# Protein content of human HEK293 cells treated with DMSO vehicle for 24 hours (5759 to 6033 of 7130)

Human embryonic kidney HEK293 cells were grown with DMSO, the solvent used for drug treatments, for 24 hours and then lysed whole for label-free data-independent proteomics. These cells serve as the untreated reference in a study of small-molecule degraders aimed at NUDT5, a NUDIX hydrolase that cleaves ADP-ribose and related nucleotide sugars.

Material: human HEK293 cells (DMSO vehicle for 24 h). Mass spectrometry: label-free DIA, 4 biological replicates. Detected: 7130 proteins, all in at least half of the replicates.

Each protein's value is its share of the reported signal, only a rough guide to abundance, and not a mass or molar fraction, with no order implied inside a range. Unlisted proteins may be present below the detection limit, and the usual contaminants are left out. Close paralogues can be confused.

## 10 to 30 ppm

| symbol | protein id | description |
| --- | --- | --- |
| AGPAT5 | Q9NUQ2 | 1-acyl-sn-glycerol-3-phosphate acyltransferase epsilon |
| AIFM2 | Q9BRQ8 | Ferroptosis suppressor protein 1 |
| AIG1 | Q9NVV5 | Androgen-induced gene 1 protein |
| ALG2 | Q9H553 | Alpha-1,3/1,6-mannosyltransferase ALG2 |
| ANK2 | Q01484 | Ankyrin-2 |
| AP1S3 | Q96PC3 | AP-1 complex subunit sigma-3 |
| APC | P25054 | Adenomatous polyposis coli protein |
| ARHGAP12 | Q8IWW6 | Rho GTPase-activating protein 12 |
| ARHGAP18 | Q8N392 | Rho GTPase-activating protein 18 |
| ARHGEF26 | Q96DR7 | Rho guanine nucleotide exchange factor 26 |
| ARID2 | Q68CP9 | AT-rich interactive domain-containing protein 2 |
| ARID4A | P29374 | AT-rich interactive domain-containing protein 4A |
| ARL13B | Q3SXY8 | ADP-ribosylation factor-like protein 13B |
| ASL | P04424 | Argininosuccinate lyase |
| ATF3 | P18847 | Cyclic AMP-dependent transcription factor ATF-3 |
| ATP6V0A2 | Q9Y487 | V-type proton ATPase 116 kDa subunit a 2 |
| B4GALT3 | O60512 | Beta-1,4-galactosyltransferase 3 |
| B4GALT7 | Q9UBV7 | Beta-1,4-galactosyltransferase 7 |
| BARD1 | Q99728 | BRCA1-associated RING domain protein 1 |
| BRAF | P15056 | Serine/threonine-protein kinase B-raf |
| BRMS1 | Q9HCU9 | Breast cancer metastasis-suppressor 1 |
| BRMS1L | Q5PSV4 | Breast cancer metastasis-suppressor 1-like protein |
| BTN2A1 | Q7KYR7 | Butyrophilin subfamily 2 member A1 |
| C1GALT1 | Q9NS00 | Glycoprotein-N-acetylgalactosamine 3-beta-galactosyltransferase 1 |
| C6orf47 | O95873 | Uncharacterized protein C6orf47 |
| C9orf40 | Q8IXQ3 | Uncharacterized protein C9orf40 |
| CABIN1 | Q9Y6J0 | Calcineurin-binding protein cabin-1 |
| CADM4 | Q8NFZ8 | Cell adhesion molecule 4 |
| CAMK4 | Q16566 | Calcium/calmodulin-dependent protein kinase type IV |
| CASC3 | O15234 | Protein CASC3 |
| CCDC138 | Q96M89 | Coiled-coil domain-containing protein 138 |
| CCDC186 | Q7Z3E2 | Coiled-coil domain-containing protein 186 |
| CCDC71L | Q8N9Z2 | Coiled-coil domain-containing protein 71L |
| CCP110 | O43303 | Centriolar coiled-coil protein of 110 kDa |
| CD302 | Q8IX05 | CD302 antigen |
| CD99L2 | Q8TCZ2 | CD99 antigen-like protein 2 |
| CDH1 | P12830 | Cadherin-1 |
| CDK17 | Q00537 | Cyclin-dependent kinase 17 |
| CDKN2C | P42773 | Cyclin-dependent kinase 4 inhibitor C |
| CENPI | Q92674 | Centromere protein I |
| CEP170B | Q9Y4F5 | Centrosomal protein of 170 kDa protein B |
| CEP350 | Q5VT06 | Centrosome-associated protein 350 |
| CHCHD4 | Q8N4Q1 | Mitochondrial intermembrane space import and assembly protein 40 |
| CHST14 | Q8NCH0 | Carbohydrate sulfotransferase 14 |
| CLCN4/CLCN3/CLCN5 | P51793 | H(+)/Cl(-) exchange transporter 4 |
| CMTM3 | Q96MX0 | CKLF-like MARVEL transmembrane domain-containing protein 3 |
| CNNM4 | Q6P4Q7 | Metal transporter CNNM4 |
| COL4A2 | P08572 | Collagen alpha-2(IV) chain |
| CRIP2 | P52943 | Cysteine-rich protein 2 |
| CTSV | O60911 | Cathepsin L2 |
| CUL7 | Q14999 | Cullin-7 |
| CWF19L2 | Q2TBE0 | CWF19-like protein 2 |
| CYHR1 | Q6ZMK1 |  |
| DENND11 | A4D1U4 | DENN domain-containing protein 11 |
| DMD | P11532 | Dystrophin |
| DMXL2 | Q8TDJ6 | DmX-like protein 2 |
| DNAAF2 | Q9NVR5 | Protein kintoun |
| DNAJC16 | Q9Y2G8 | DnaJ homolog subfamily C member 16 |
| DNAJC30 | Q96LL9 | DnaJ homolog subfamily C member 30, mitochondrial |
| DROSHA | Q9NRR4 | Ribonuclease 3 |
| EAF1 | Q96JC9 | ELL-associated factor 1 |
| EAPP | Q56P03 | E2F-associated phosphoprotein |
| EEF1AKMT2 | Q5JPI9 | EEF1A lysine methyltransferase 2 |
| EIF2AK1 | Q9BQI3 | Eukaryotic translation initiation factor 2-alpha kinase 1 |
| ELF1 | P32519 | ETS-related transcription factor Elf-1 |
| ENPP4 | Q9Y6X5 | Bis(5'-adenosyl)-triphosphatase ENPP4 |
| EOGT | Q5NDL2 | EGF domain-specific O-linked N-acetylglucosamine transferase |
| EPB41L5 | Q9HCM4 | Band 4.1-like protein 5 |
| ERAP1 | Q9NZ08 | Endoplasmic reticulum aminopeptidase 1 |
| ETV3 | P41162 | ETS translocation variant 3 |
| FAM184A | Q8NB25 | Protein FAM184A |
| FAM193B | Q96PV7 | Protein FAM193B |
| FANCE | Q9HB96 | Fanconi anemia group E protein |
| FASTKD3 | Q14CZ7 | FAST kinase domain-containing protein 3, mitochondrial |
| FEM1B | Q9UK73 | Protein fem-1 homolog B |
| FEZ2 | Q9UHY8 | Fasciculation and elongation protein zeta-2 |
| FKBP1B | P68106 | Peptidyl-prolyl cis-trans isomerase FKBP1B |
| FMNL2/FMNL3 | Q96PY5 | Formin-like protein 2 |
| GALNS | P34059 | N-acetylgalactosamine-6-sulfatase |
| GDAP2 | Q9NXN4 | Ganglioside-induced differentiation-associated protein 2 |
| GID4 | Q8IVV7 | Glucose-induced degradation protein 4 homolog |
| GLT8D1 | Q68CQ7 | Glycosyltransferase 8 domain-containing protein 1 |
| GOLGA1 | Q92805 | Golgin subfamily A member 1 |
| GPAT3 | Q53EU6 | Glycerol-3-phosphate acyltransferase 3 |
| GSDME | O60443 | Gasdermin-E |
| GULP1 | Q9UBP9 | PTB domain-containing engulfment adapter protein 1 |
| HAUS7 | Q99871 | HAUS augmin-like complex subunit 7 |
| HERC1 | Q15751 | Probable E3 ubiquitin-protein ligase HERC1 |
| HERC2 | O95714 | E3 ubiquitin-protein ligase HERC2 |
| HEXIM2 | Q96MH2 | Protein HEXIM2 |
| HEY1 | Q9Y5J3 | Hairy/enhancer-of-split related with YRPW motif protein 1 |
| HJURP | Q8NCD3 | Holliday junction recognition protein |
| HOXC9 | P31274 | Homeobox protein Hox-C9 |
| HPS5 | Q9UPZ3 | BLOC-2 complex member HPS5 |
| ICE2 | Q659A1 | Little elongation complex subunit 2 |
| IFT122 | Q9HBG6 | Intraflagellar transport protein 122 homolog |
| IFT140 | Q96RY7 | Intraflagellar transport protein 140 homolog |
| IFT70B/IFT70A | Q8N4P2 | Intraflagellar transport protein 70B |
| IL17RA | Q96F46 | Interleukin-17 receptor A |
| INPP5K | Q9BT40 | Inositol polyphosphate 5-phosphatase K |
| ISL2 | Q96A47 | Insulin gene enhancer protein ISL-2 |
| ITGAV | P06756 | Integrin alpha-V |
| ITGB5 | P18084 | Integrin beta-5 |
| IVNS1ABP | Q9Y6Y0 | Influenza virus NS1A-binding protein |
| JAK1 | P23458 | Tyrosine-protein kinase JAK1 |
| JMJD8 | Q96S16 | JmjC domain-containing protein 8 |
| KANSL3 | Q9P2N6 | KAT8 regulatory NSL complex subunit 3 |
| KAT14 | Q9H8E8 | Cysteine-rich protein 2-binding protein |
| KAT6A | Q92794 | Histone acetyltransferase KAT6A |
| KBTBD11 | O94819 | Kelch repeat and BTB domain-containing protein 11 |
| KCTD1 | Q719H9 | BTB/POZ domain-containing protein KCTD1 |
| KDM4D | Q6B0I6 | Lysine-specific demethylase 4D |
| KDM8 | Q8N371 | Bifunctional peptidase and arginyl-hydroxylase JMJD5 |
| KIAA1671 | Q9BY89 | Uncharacterized protein KIAA1671 |
| KLHDC3 | Q9BQ90 | Kelch domain-containing protein 3 |
| KLHL26 | Q53HC5 | Kelch-like protein 26 |
| LACTB | P83111 | Serine beta-lactamase-like protein LACTB, mitochondrial |
| LARP1B | Q659C4 | La-related protein 1B |
| LDLRAP1 | Q5SW96 | Low density lipoprotein receptor adapter protein 1 |
| LIAT1 | Q6ZQX7 | Protein LIAT1 |
| LIN9 | Q5TKA1 | Protein lin-9 homolog |
| LONRF2 | Q1L5Z9 | LON peptidase N-terminal domain and RING finger protein 2 |
| LPGAT1 | Q92604 | Acyl-CoA:lysophosphatidylglycerol acyltransferase 1 |
| LPIN3 | Q9BQK8 | Phosphatidate phosphatase LPIN3 |
| LRRC14 | Q15048 | Leucine-rich repeat-containing protein 14 |
| LRRC8C | Q8TDW0 | Volume-regulated anion channel subunit LRRC8C |
| LSM11 | P83369 | U7 snRNA-associated Sm-like protein LSm11 |
| MAD2L1BP | Q15013 | MAD2L1-binding protein |
| MADD | Q8WXG6 | MAP kinase-activating death domain protein |
| MAFG | O15525 | Transcription factor MafG |
| MCCC1 | Q96RQ3 | Methylcrotonoyl-CoA carboxylase subunit alpha, mitochondrial |
| MEF2D/MEF2C/MEF2A | Q14814 | Myocyte-specific enhancer factor 2D |
| MELK | Q14680 | Maternal embryonic leucine zipper kinase |
| METTL18 | O95568 | Histidine protein methyltransferase 1 homolog |
| MFGE8 | Q08431 | Lactadherin |
| MIDEAS | Q6PJG2 | Mitotic deacetylase-associated SANT domain protein |
| MLXIP/MLXIPL | Q9HAP2 | MLX-interacting protein |
| MLYCD | O95822 | Malonyl-CoA decarboxylase, mitochondrial |
| MOCOS | Q96EN8 | Molybdenum cofactor sulfurase |
| MOCS1 | Q9NZB8 | Molybdenum cofactor biosynthesis protein 1 |
| MON1B | Q7L1V2 | Vacuolar fusion protein MON1 homolog B |
| MSANTD2 | Q6P1R3 | Myb/SANT-like DNA-binding domain-containing protein 2 |
| MSRA | Q9UJ68 | Mitochondrial peptide methionine sulfoxide reductase |
| MSRB3 | Q8IXL7 | Methionine-R-sulfoxide reductase B3 |
| MTBP | Q96DY7 | Mdm2-binding protein |
| MTFR1L | Q9H019 | Mitochondrial fission regulator 1-like |
| MTG2 | Q9H4K7 | Mitochondrial ribosome-associated GTPase 2 |
| MXRA7 | P84157 | Matrix-remodeling-associated protein 7 |
| MYO18A | Q92614 | Unconventional myosin-XVIIIa |
| NAA80 | Q93015 | N-alpha-acetyltransferase 80 |
| NEBL/NEB | O76041 | Nebulette |
| NECTIN3 | Q9NQS3 | Nectin-3 |
| NEK1 | Q96PY6 | Serine/threonine-protein kinase Nek1 |
| NEK4 | P51957 | Serine/threonine-protein kinase Nek4 |
| NEK6 | Q9HC98 | Serine/threonine-protein kinase Nek6 |
| NKX2-4/NKX2-5/NKX2-1 | Q9H2Z4 | Homeobox protein Nkx-2.4 |
| NMT2 | O60551 | Glycylpeptide N-tetradecanoyltransferase 2 |
| ORC1 | Q13415 | Origin recognition complex subunit 1 |
| OSTM1 | Q86WC4 | Osteopetrosis-associated transmembrane protein 1 |
| PAN2 | Q504Q3 | PAN2-PAN3 deadenylation complex catalytic subunit PAN2 |
| PARL | Q9H300 | Presenilin-associated rhomboid-like protein, mitochondrial |
| PDLIM2 | Q96JY6 | PDZ and LIM domain protein 2 |
| PDP2 | Q9P2J9 | [Pyruvate dehydrogenase [acetyl-transferring]]-phosphatase 2, mitochondrial |
| PEX12 | O00623 | Peroxisome assembly protein 12 |
| PGBD5 | Q8N414 | PiggyBac transposable element-derived protein 5 |
| PHAF1 | Q9BSU1 | Phagosome assembly factor 1 |
| PHF14 | O94880 | PHD finger protein 14 |
| PHF20L1 | A8MW92 | PHD finger protein 20-like protein 1 |
| PIK3R1 | P27986 | Phosphatidylinositol 3-kinase regulatory subunit alpha |
| PIP4P1 | Q86T03 | Type 1 phosphatidylinositol 4,5-bisphosphate 4-phosphatase |
| PITPNC1 | Q9UKF7 | Cytoplasmic phosphatidylinositol transfer protein 1 |
| PNPLA6 | Q8IY17 | Patatin-like phospholipase domain-containing protein 6 |
| POP5 | Q969H6 | Ribonuclease P/MRP protein subunit POP5 |
| POT1 | Q9NUX5 | Protection of telomeres protein 1 |
| PPCDC | Q96CD2 | Phosphopantothenoylcysteine decarboxylase |
| PPFIA3 | O75145 | Liprin-alpha-3 |
| PRKACB | P22694 | cAMP-dependent protein kinase catalytic subunit beta |
| PRKAR1B | P31321 | cAMP-dependent protein kinase type I-beta regulatory subunit |
| PRNP | P04156 | Major prion protein |
| PROSER1 | Q86XN7 | Proline and serine-rich protein 1 |
| PTAR1 | Q7Z6K3 | Protein prenyltransferase alpha subunit repeat-containing protein 1 |
| Q8N1Y9 | Q8N1Y9 | Putative uncharacterized protein FLJ37218 |
| RAB31 | Q13636 | Ras-related protein Rab-31 |
| RAB3IP | Q96QF0 | Rab-3A-interacting protein |
| RALGPS2 | Q86X27 | Ras-specific guanine nucleotide-releasing factor RalGPS2 |
| RASAL2 | Q9UJF2 | Ras GTPase-activating protein nGAP |
| RBMXL1 | Q96E39 | RNA binding motif protein, X-linked-like-1 |
| RFXAP | O00287 | Regulatory factor X-associated protein |
| RIC8B | Q9NVN3 | Chaperone Ric-8B |
| RIMS4 | Q9H426 | Regulating synaptic membrane exocytosis protein 4 |
| RPF2 | Q9H7B2 | Ribosome production factor 2 homolog |
| RPS6KA5/RPS6KA4 | O75582 | Ribosomal protein S6 kinase alpha-5 |
| RXRA/RXRG | P19793 | Retinoic acid receptor RXR-alpha |
| SALL2/SALL1/SALL3 | Q9Y467 | Sal-like protein 2 |
| SATB1 | Q01826 | DNA-binding protein SATB1 |
| SCARF2 | Q96GP6 | Scavenger receptor class F member 2 |
| SENP2 | Q9HC62 | Sentrin-specific protease 2 |
| SESTD1 | Q86VW0 | SEC14 domain and spectrin repeat-containing protein 1 |
| SETMAR | Q53H47 | Histone-lysine N-methyltransferase SETMAR |
| SGSH | P51688 | N-sulphoglucosamine sulphohydrolase |
| SHARPIN | Q9H0F6 | Sharpin |
| SHB | Q15464 | SH2 domain-containing adapter protein B |
| SHKBP1 | Q8TBC3 | SH3KBP1-binding protein 1 |
| SIMC1 | Q8NDZ2 | SUMO-interacting motif-containing protein 1 |
| SIX1 | Q15475 | Homeobox protein SIX1 |
| SLC12A9 | Q9BXP2 | Solute carrier family 12 member 9 |
| SLC1A3 | P43003 | Excitatory amino acid transporter 1 |
| SLC25A16 | P16260 | Solute carrier family 25 member 16 |
| SLC25A21 | Q9BQT8 | Mitochondrial 2-oxodicarboxylate carrier |
| SLC27A3 | Q5K4L6 | Long-chain fatty acid transport protein 3 |
| SLC44A2 | Q8IWA5 | Choline transporter-like protein 2 |
| SLC4A7 | Q9Y6M7 | Sodium bicarbonate cotransporter 3 |
| SLC6A6 | P31641 | Sodium- and chloride-dependent taurine transporter |
| SMG7 | Q92540 | Nonsense-mediated mRNA decay factor SMG7 |
| SMPDL3B | Q92485 | Acid sphingomyelinase-like phosphodiesterase 3b |
| SNRK | Q9NRH2 | SNF-related serine/threonine-protein kinase |
| SP4 | Q02446 | Transcription factor Sp4 |
| SPATA33 | Q96N06 | Spermatogenesis-associated protein 33 |
| SPECC1 | Q5M775 | Cytospin-B |
| STARD5 | Q9NSY2 | StAR-related lipid transfer protein 5 |
| SURF1 | Q15526 | Surfeit locus protein 1 |
| SUV39H1 | O43463 | Histone-lysine N-methyltransferase SUV39H1 |
| SYF2 | O95926 | Pre-mRNA-splicing factor SYF2 |
| TADA2B | Q86TJ2 | Transcriptional adapter 2-beta |
| TAF4 | O00268 | Transcription initiation factor TFIID subunit 4 |
| TAF9 | Q16594 | Transcription initiation factor TFIID subunit 9 |
| TANC1 | Q9C0D5 | Protein TANC1 |
| TCF20 | Q9UGU0 | Transcription factor 20 |
| TCTN3 | Q6NUS6 | Tectonic-3 |
| TDRD3 | Q9H7E2 | Tudor domain-containing protein 3 |
| TENT4B | Q8NDF8 | Terminal nucleotidyltransferase 4B |
| TFAP2A | P05549 | Transcription factor AP-2-alpha |
| TFAP4 | Q01664 | Transcription factor AP-4 |
| TFE3 | P19532 | Transcription factor E3 |
| TGFBR1 | P36897 | TGF-beta receptor type-1 |
| TGIF2/TGIF1 | Q9GZN2 | Homeobox protein TGIF2 |
| THAP4 | Q8WY91 | Peroxynitrite isomerase THAP4 |
| TM2D3 | Q9BRN9 | TM2 domain-containing protein 3 |
| TMEM135 | Q86UB9 | Transmembrane protein 135 |
| TMEM147 | Q9BVK8 | BOS complex subunit TMEM147 |
| TMEM167B | Q9NRX6 | Protein kish-B |
| TMEM181 | Q9P2C4 | Transmembrane protein 181 |
| TMT1B | Q6UX53 | Thiol S-methyltransferase TMT1B |
| TNFRSF10B | O14763 | Tumor necrosis factor receptor superfamily member 10B |
| TNRC6A | Q8NDV7 | Trinucleotide repeat-containing gene 6A protein |
| TNRC6B | Q9UPQ9 | Trinucleotide repeat-containing gene 6B protein |
| TRAF6 | Q9Y4K3 | TNF receptor-associated factor 6 |
| TRIM32 | Q13049 | E3 ubiquitin-protein ligase TRIM32 |
| TRNAU1AP | Q9NX07 | tRNA selenocysteine 1-associated protein 1 |
| TRPT1 | Q86TN4 | tRNA 2'-phosphotransferase 1 |
| TSPAN15 | O95858 | Tetraspanin-15 |
| TTC12 | Q9H892 | Tetratricopeptide repeat protein 12 |
| TTC13 | Q8NBP0 | Tetratricopeptide repeat protein 13 |
| TUBB3 | Q13509 | Tubulin beta-3 chain |
| TWSG1 | Q9GZX9 | Twisted gastrulation protein homolog 1 |
| TXNDC16 | Q9P2K2 | Thioredoxin domain-containing protein 16 |
| UBE3D | Q7Z6J8 | E3 ubiquitin-protein ligase E3D |
| UBXN2B | Q14CS0 | UBX domain-containing protein 2B |
| UNK | Q9C0B0 | RING finger protein unkempt homolog |
| VPS37A | Q8NEZ2 | Vacuolar protein sorting-associated protein 37A |
| VPS8 | Q8N3P4 | Vacuolar protein sorting-associated protein 8 homolog |
| WDR74 | Q6RFH5 | WD repeat-containing protein 74 |
| WRN | Q14191 | Bifunctional 3'-5' exonuclease/ATP-dependent helicase WRN |
| YIPF2 | Q9BWQ6 | Protein YIPF2 |
| ZBTB40 | Q9NUA8 | Zinc finger and BTB domain-containing protein 40 |
| ZBTB9 | Q96C00 | Zinc finger and BTB domain-containing protein 9 |
| ZEB1 | P37275 | Zinc finger E-box-binding homeobox 1 |
| ZFC3H1 | O60293 | Zinc finger C3H1 domain-containing protein |
| ZFP64 | Q9NTW7 | Zinc finger protein 64 |
| ZHX1 | Q9UKY1 | Zinc fingers and homeoboxes protein 1 |
| ZMYM1 | Q5SVZ6 | Zinc finger MYM-type protein 1 |
| ZNF277 | Q9NRM2 | Zinc finger protein 277 |
| ZNF414 | Q96IQ9 | Zinc finger protein 414 |
| ZNF691 | Q5VV52 | Zinc finger protein 691 |
| ZNF768 | Q9H5H4 | Zinc finger protein 768 |